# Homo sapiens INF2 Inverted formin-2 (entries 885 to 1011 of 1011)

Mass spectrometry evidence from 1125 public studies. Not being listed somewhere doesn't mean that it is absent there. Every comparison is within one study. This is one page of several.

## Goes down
  DON plus prostratin vs untreated, in human U937 promonocytic cells: 1.3× (n=3)
  TA shRNA knockdown vs no knockdown, both with doxycycline for 9 days, in human WaGa Merkel cell carcinoma cells: 1.9× (n=3)
  TA shRNA knockdown vs wild type (10 days), in human WaGa Merkel cell carcinoma cells: 1.7× (n=3)
  MS chronic inactive lesion vs control white matter, in laser-microdissected formalin-fixed post-mortem human brain tissue: 10× (n=3)
  MS chronic inactive lesion vs MS periplaque white matter, in laser-microdissected formalin-fixed post-mortem human brain tissue: 9.9× (n=3)

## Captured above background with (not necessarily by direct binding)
  CAR-BirA BioID vs control construct, in streptavidin pull-downs from human 16HBE bronchial epithelial cells: quantified only in CAR-BirA (n=4)
  3xFLAG-AMBRA1 pull-down vs 3xFLAG alone, in anti-FLAG pull-downs from human CHLA-266 atypical teratoid rhabdoid tumor cells: 3.2× (n=5)
  45S rRNA FISH+ labeling vs control, in streptavidin pull-downs of biotinylated proteins from fixed human cultured cells: 2.4× (n=3)
  LNA phosphorothioate SSO pull-down vs beads alone, in streptavidin bead pull-downs from lysates of differentiated human KM571 muscle cells: 5.6× (n=3)
  anti-PDZD8 immunoprecipitation vs no-antibody control, in immunoprecipitates from DSP-crosslinked human HCT116 cells: 4.5× (n=3)
  anti-Protrudin immunoprecipitation vs no-antibody control, in immunoprecipitates from DSP-crosslinked human HCT116 cells: 8.1× (n=3)
  wild-type GCase pull-down vs empty vector control, in anti-FLAG pull-downs from human Flp-In T-REx HEK293 cells inducibly expressing V5-FLAG-tagged GCase or empty vector: 4.4× (n=2)
  E326K GCase pull-down vs empty vector control, in anti-FLAG pull-downs from human Flp-In T-REx HEK293 cells inducibly expressing V5-FLAG-tagged GCase or empty vector: 5.5× (n=2)
  APEX2-SEC12 vs APEX2 alone, in TECPR2 mutant cells, in human 293T cells expressing APEX2 alone or APEX2-tagged ER exit site components: quantified only in MUT SEC12 (n=4)
  APEX2-SEC13 vs APEX2 alone, in TECPR2 mutant cells, in human 293T cells expressing APEX2 alone or APEX2-tagged ER exit site components: quantified only in MUT SEC13 (n=4)
  APEX2-SEC24A vs APEX2 alone, in TECPR2 mutant cells, in human 293T cells expressing APEX2 alone or APEX2-tagged ER exit site components: quantified only in MUT SEC24A (n=4)
  APEX2-SEC31A vs APEX2 alone, in TECPR2 mutant cells, in human 293T cells expressing APEX2 alone or APEX2-tagged ER exit site components: quantified only in MUT SEC31A (n=4)
  Af1521 beads vs empty beads, with wild-type PARP14 expressed, in Af1521 macrodomain pull-downs from human HEK293T cells expressing YFP-PARP14 vs empty control-bead pull-downs from human HEK293T cells expressing YFP-PARP14: 26× (n=5, technical repeats)
  Af1521 beads vs empty beads, with macrodomain 1 mutant PARP14 expressed, in Af1521 macrodomain pull-downs from human HEK293T cells expressing YFP-PARP14 vs empty control-bead pull-downs from human HEK293T cells expressing YFP-PARP14: 2.4× (n=5, technical repeats)
  Kv1.3-TurboID fusion pull-down vs non-TurboID control pull-down, in streptavidin pull-downs of biotinylated proteins from human Jurkat T cells: quantified only in Kv1.3-TurboID (n=3)
  HA-PEAK3 pull-down vs empty vector pull-down, both with EGF for 5 min, in anti-HA pull-downs from human MCF-10A cells: 2.4× (n=3)
  Flag-UBL3 pull-down vs Flag empty vector, in anti-FLAG pull-downs from human MDA-MB-231 cells: 5.9× (n=3)
  Flag-UBL3 pull-down vs Flag-UBL3 C113/114A mutant pull-down, in anti-FLAG pull-downs from human MDA-MB-231 cells: 9.2× (n=3)
  IFNAR1-TurboID vs Lyn11-GFP-TurboID, both with IFN-α2 for 60 min, in streptavidin pull-downs of biotinylated proteins from human MRC-5/hTERT lung fibroblasts expressing TurboID fusions: 4× (n=3)
  IFNAR2-TurboID vs Lyn11-GFP-TurboID, no IFN-α2, in streptavidin pull-downs of biotinylated proteins from human MRC-5/hTERT lung fibroblasts expressing TurboID fusions: 5.7× (n=3)
  IFNAR2-TurboID vs Lyn11-GFP-TurboID, both with IFN-α2 for 60 min, in streptavidin pull-downs of biotinylated proteins from human MRC-5/hTERT lung fibroblasts expressing TurboID fusions: 4.1× (n=3)
  APEX2-CCNF biotinylation with biotin-phenol vs without biotin-phenol, in streptavidin pull-downs from human SH-SY5Y cells stably expressing myc-APEX2-CCNF: quantified only in with biotin-phenol (n=3)
  SLAP-Flag pull-down vs control pull-down, in anti-Flag pull-downs from human SW620 colorectal cancer cells: 2.6× (n=3)
  SORL1 pull-down vs IgG control, in immunoprecipitates from human THP-1 monocytic cell lysates: 72× (n=2)
  NS4A BioID vs negative control, in BioID proximity-labelled proteins from human T-REx HEK293 cells: 4.7× (n=4)

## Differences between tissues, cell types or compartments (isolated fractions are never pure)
  embryonal carcinoma cells vs foreskin fibroblasts, in Homo sapiens: 13× lower (n=3)
  primary adipocytes vs stromal vascular fraction, in Homo sapiens: 3× higher (n=7)
  MAIT cells vs non-MAIT CD3+ T cells, in FACS-sorted T cell populations from peripheral blood of healthy adult volunteers: quantified only in CD3 T cells (n=3)
  MAIT cells vs non-MAIT CD8+ T cells, in FACS-sorted T cell populations from peripheral blood of healthy adult volunteers: quantified only in CD8 T cells (n=3)
  supermeres vs extracellular vesicle pellet, 2D culture, in conditioned medium of human DiFi colorectal cancer cells: 9.6× lower (n=3)
  embryonic stem cells vs foreskin fibroblasts, in Homo sapiens: 6.9× lower (n=3)
  epithelium overlying fibroblastic foci vs IPF alveoli, in laser-capture microdissected formalin-fixed lung tissue from humans: 3× higher (n=11)
  fibroblasts vs embryonic stem cells, in Homo sapiens: 4.5× higher (n=3)
  fibroblasts vs iPSCs, in Homo sapiens: 5× higher (n=3)
  foreskin fibroblasts vs H9 embryonic stem cells, in Homo sapiens: 3× higher (n=3)
  foreskin fibroblasts vs HS980 embryonic stem cells, in Homo sapiens: 2.8× higher (n=3)
  HCT116 vs HCT15 cells, both with BSA vehicle, in Homo sapiens: 2.8× lower (n=6)
  HepG2 cells vs PH5CH hepatocytes, in Homo sapiens: 2.3× lower (n=3)
  HLE cells vs PH5CH hepatocytes, in Homo sapiens: 2.8× lower (n=3)
  HT-29 cells vs iPSCs, in Homo sapiens: 4.7× higher (n=3)
  HUVECs vs iPSCs, in Homo sapiens: 5.7× higher (n=3)
  100,000 g pellet vs 10,000 g pellet, in extracellular vesicles from conditioned medium of human Jurkat cells: 1.7× higher (n=3)
  KURAMOCHI vs NIHOVCAR3 cells, in Homo sapiens: 2.1× higher (n=6)
  KURAMOCHI vs CAOV3 cells, in Homo sapiens: 1.6× lower (n=6)
  blood vessels vs alveoli, in laser-microdissected formalin-fixed paraffin-embedded lung sections from people with idiopathic pulmonary fibrosis: 8.7× higher (n=3)
  MCF-7 vs HEK293 cells, in Homo sapiens: 10× higher (n=3)
  stroma vs tumor epithelium, in Homo sapiens: 3.8× lower (n=15)
  RKO cells vs iPSCs, in Homo sapiens: 2.2× higher (n=3)
  SCC-25 cells vs HSC-6 cells, in Homo sapiens: 1.5× higher (n=3)
  subacromial bursa vs supraspinatus tendon, in Homo sapiens: 2.1× lower (n=7)
  small extracellular vesicles vs cell lysate, in human SW480 colorectal cancer cells: 2.8× lower (n=3)
  small membrane-bound remnants vs cell lysate, in human SW480 colorectal cancer cells: 1.6× lower (n=3)
  small membrane-bound remnants vs cell lysate, in human SW620 colorectal cancer cells: 1.6× lower (n=3)
  extruded nanovesicles vs whole cell lysate, in Homo sapiens trophectoderm stem cells: 2× lower (n=5)
  extracellular vesicles vs whole cell lysate, in Homo sapiens trophectoderm stem cells: 2.6× lower (n=6)
  whole adipose tissue vs stromal vascular fraction, in Homo sapiens: 2.9× higher (n=7)
  white matter vs cortex in control brain, in laser-microdissected formalin-fixed post-mortem human brain tissue: 4.6× higher (n=3)

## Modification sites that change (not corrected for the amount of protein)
  S1004 phosphorylation (Q27J81): vvDD-IL2 vaccinia virus infection vs mock, in human PANC-1 pancreatic carcinoma cells: 2.2× higher (n=4)
  S1026 phosphorylation (Q27J81): CRP-XL (10 µg/ml, 5 min) vs resting, in washed blood platelets from healthy adult volunteers: 6.9× higher (n=5)
  S1032 phosphorylation (Q27J81): 10% serum (10 min) vs untreated, in human cardiac myocytes (HCM) in culture: 4.5× higher (n=4)
  S1077 phosphorylation (Q27J81): 10% serum (10 min) vs untreated, in human HaCaT cells: 110× lower (n=4)
  S1126 phosphorylation (Q27J81): 10% serum (10 min) vs untreated, in human HaCaT cells: 3.9× lower (n=4)
  S1126 phosphorylation (Q27J81): vvDD-IL2 vaccinia virus infection vs mock, in human PANC-1 pancreatic carcinoma cells: 2.4× higher (n=4)
  S1136 phosphorylation (Q27J81): Salmonella infection (30 min) vs uninfected, in human HCT116 cells: 2.9× higher (n=3)
  S1136 phosphorylation (Q27J81): vvDD-IL2 vaccinia virus infection vs mock, in human PANC-1 pancreatic carcinoma cells: 1.8× higher (n=4)
  S1136 phosphorylation (Q27J81): okadaic acid vs untreated, in human retinal pigment epithelial cells: 2.1× higher (n=3)
  S1147 phosphorylation (Q27J81): CT45 siRNA vs control siRNA, untreated, in human 59M ovarian cancer cells: 4.3× higher (n=4)
  S1147 phosphorylation (Q27J81): CRP-XL (10 µg/ml, 5 min) vs resting, in washed blood platelets from healthy adult volunteers: 1.9× lower (n=5)
  S1147 phosphorylation (Q27J81): MRTX1257 (24 h) vs DMSO, in human NCI-H358 lung cancer cells: 1.5× lower (n=4)
  S1147 phosphorylation (Q27J81): 2 µM rosiglitazone vs solvent control, in differentiated human SGBS adipocytes at day 12: 5.9× higher (n=4)
  S1147 phosphorylation (Q27J81): differentiated adipocytes (solvent) vs preadipocytes, in differentiated human SGBS adipocytes at day 12 vs human SGBS preadipocytes: 3.5× lower (n=4)
  S1147 phosphorylation (Q27J81): LB-100 (4 µM, 12 h) vs untreated, in human SW-480 colorectal adenocarcinoma cells: 2× lower (n=4)
  S1149 phosphorylation (Q27J81): CT45 siRNA vs control siRNA, carboplatin, in human 59M ovarian cancer cells: 1.7× higher (n=4)
  S1149 phosphorylation (Q27J81): CRP-XL (10 µg/ml, 5 min) vs resting, in washed blood platelets from healthy adult volunteers: 1.4× lower (n=5)
  S1149 phosphorylation (Q27J81): 10% serum (10 min) vs untreated, in human BT-474 cells: 25× lower (n=4)
  S1149 phosphorylation (Q27J81): differentiated adipocytes (solvent) vs preadipocytes, in differentiated human SGBS adipocytes at day 12 vs human SGBS preadipocytes: 4.2× lower (n=4)
  S1188 phosphorylation (Q27J81): USP7 inhibitor (4 h) vs untreated, in human retinal pigment epithelial cells: 1.8× lower (n=2)
  S1188 phosphorylation (Q27J81): okadaic acid vs untreated, in human retinal pigment epithelial cells: 1.8× lower (n=3)
  S1188 phosphorylation (Q27J81): hypoxia and glucose deprivation vs normoxia and glucose-replete, in human T24 bladder cancer cells: 2× lower (n=3)
  S1204 phosphorylation (Q27J81): CRP-XL (10 µg/ml, 5 min) vs resting, in washed blood platelets from healthy adult volunteers: 1.6× lower (n=5)
  S1204 phosphorylation (Q27J81): 10% serum (10 min) vs untreated, in human DLD-1 cells: 18× lower (n=4)
  S1227 phosphorylation (Q27J81): vvDD-IL2 vaccinia virus infection vs mock, in human PANC-1 pancreatic carcinoma cells: 1.6× higher (n=4)
  S1229 phosphorylation (Q27J81): vvDD-IL2 vaccinia virus infection vs mock, in human PANC-1 pancreatic carcinoma cells: 1.3× higher (n=4)
  S1229 phosphorylation (Q27J81): kinase-dead DYRK1A(K188R)-SFB vs wild-type DYRK1A-SFB overexpression, in human RPE-1 retinal pigment epithelial cells: 1.4× lower (n=4)
  S1237 phosphorylation (Q27J81): MRTX1257 (72 h) vs DMSO, in human NCI-H358 lung cancer cells: 1.5× lower (n=4)
  S1237 phosphorylation (Q27J81): cisplatin for 24 h vs untreated, V5 control cells, in human OVCAR5 ovarian cancer cells: 2.1× higher (n=4)
  S129 phosphorylation (Q27J81): USP7 inhibitor (2 h) vs untreated, in human retinal pigment epithelial cells: 2.8× higher (n=3)
  S129 phosphorylation (Q27J81): USP7 inhibitor (4 h) vs untreated, in human retinal pigment epithelial cells: 5.4× higher (n=2)
  S359 phosphorylation (Q27J81): cisplatin for 24 h vs untreated, V5 control cells, in human OVCAR5 ovarian cancer cells: quantified only in V5 untreated (n=4)
  S372 phosphorylation (Q27J81): MRTX1257 (72 h) vs DMSO, in human NCI-H358 lung cancer cells: 1.6× lower (n=4)
  S372 phosphorylation (Q27J81): DYRK1B-SFB overexpression (doxycycline, 36 h) vs DYRK1B control line, in human RPE1 epithelial cells: 3.1× higher (n=2)
  S372 phosphorylation (Q27J81): DYRK1A(WT)-SFB overexpression vs parental, in human RPE-1 retinal pigment epithelial cells: 2.9× higher (n=4)
  S372 phosphorylation (Q27J81): kinase-dead DYRK1A(K188R)-SFB vs wild-type DYRK1A-SFB overexpression, in human RPE-1 retinal pigment epithelial cells: 2.5× lower (n=4)
  S372 phosphorylation (Q27J81): 4 days vs 0 min of differentiation, in human pluripotent stem cells differentiating into cerebral organoids: 1.3× higher (n=4)
  S574 phosphorylation (Q27J81): USP7 inhibitor (2 h) vs untreated, in human retinal pigment epithelial cells: 2.5× higher (n=3)
  S574 phosphorylation (Q27J81): USP7 inhibitor (4 h) vs untreated, in human retinal pigment epithelial cells: 2.4× higher (n=2)
  S574 phosphorylation (Q27J81): okadaic acid vs untreated, in human retinal pigment epithelial cells: 2.3× higher (n=3)
  S582 phosphorylation (Q27J81): 2 µM rosiglitazone vs solvent control, in differentiated human SGBS adipocytes at day 12: 2.8× higher (n=4)
  S582 phosphorylation (Q27J81): differentiated adipocytes (solvent) vs preadipocytes, in differentiated human SGBS adipocytes at day 12 vs human SGBS preadipocytes: 3.1× lower (n=4)
  S589 phosphorylation (Q27J81): CRP-XL (10 µg/ml, 5 min) vs resting, in washed blood platelets from healthy adult volunteers: 1.3× higher (n=5)
  S589 phosphorylation (Q27J81): USP7 inhibitor (2 h) vs untreated, in human retinal pigment epithelial cells: 1.5× higher (n=3)
  T1054 phosphorylation (Q27J81): CRP-XL (10 µg/ml, 5 min) vs resting, in washed blood platelets from healthy adult volunteers: 2.8× higher (n=5)
  T1054 phosphorylation (Q27J81): 10% serum (10 min) vs untreated, in human DLD-1 cells: 68× higher (n=4)
  T1148 phosphorylation (Q27J81): CRP-XL (10 µg/ml, 5 min) vs resting, in washed blood platelets from healthy adult volunteers: 1.9× lower (n=5)
  T1148 phosphorylation (Q27J81): differentiated adipocytes (solvent) vs preadipocytes, in differentiated human SGBS adipocytes at day 12 vs human SGBS preadipocytes: 4.6× lower (n=4)
  T1179 phosphorylation (Q27J81): CRP-XL (10 µg/ml, 5 min) vs resting, in washed blood platelets from healthy adult volunteers: 2.5× lower (n=5)
  T1179 phosphorylation (Q27J81): MRTX1257 (24 h) vs DMSO, in human NCI-H358 lung cancer cells: 1.6× higher (n=4)
  T1179 phosphorylation (Q27J81): lapatinib (24 h) vs DMSO, in human OE19 oesophageal adenocarcinoma cells: 1.7× higher (n=3)
  T1179 phosphorylation (Q27J81): okadaic acid vs untreated, in human retinal pigment epithelial cells: 1.7× lower (n=3)
  T1179 phosphorylation (Q27J81): 2 µM rosiglitazone vs solvent control, in differentiated human SGBS adipocytes at day 12: 3.5× higher (n=4)
  T1179 phosphorylation (Q27J81): LB-100 (4 µM, 12 h) vs untreated, in human SW-480 colorectal adenocarcinoma cells: 1.7× lower (n=4)
  T1179 phosphorylation (Q27J81): MRTX1257 (24 h) vs DMSO, in human SW837 colorectal cancer cells: 1.8× higher (n=4)
  T1179 phosphorylation (Q27J81): MRTX1257 (72 h) vs DMSO, in human SW837 colorectal cancer cells: 4.2× higher (n=4)
  T1187 phosphorylation (Q27J81): SARS-CoV-2 infection (24 h) vs mock, in human A549-ACE2 cells: 3.2× higher (n=3)
  T1187 phosphorylation (Q27J81): 8 days vs 0 min of differentiation, in human pluripotent stem cells differentiating into cerebral organoids: 1.5× lower (n=4)
  T1199 phosphorylation (Q27J81): MRTX1257 (72 h) vs DMSO, in human SW837 colorectal cancer cells: 2× higher (n=4)
  T1206 phosphorylation (Q27J81): DYRK1B-SFB overexpression (doxycycline, 36 h) vs DYRK1B control line, in human RPE1 epithelial cells: 1.4× higher (n=2)
  T996 phosphorylation (Q27J81): vvDD-IL2 vaccinia virus infection vs mock, in human PANC-1 pancreatic carcinoma cells: 5.1× higher (n=4)
  Y1079 phosphorylation (Q27J81): 10% serum (10 min) vs untreated, in human BT-474 cells: 13× higher (n=4)
  Y1079 phosphorylation (Q27J81): 10% serum (10 min) vs untreated, in human cardiac myocytes (HCM) in culture: 2.8× lower (n=4)
  Y1079 phosphorylation (Q27J81): 10% serum (10 min) vs untreated, in human DLD-1 cells: 39× higher (n=4)
  Y1079 phosphorylation (Q27J81): 10% serum (10 min) vs untreated, in human HaCaT cells: 69× higher (n=4)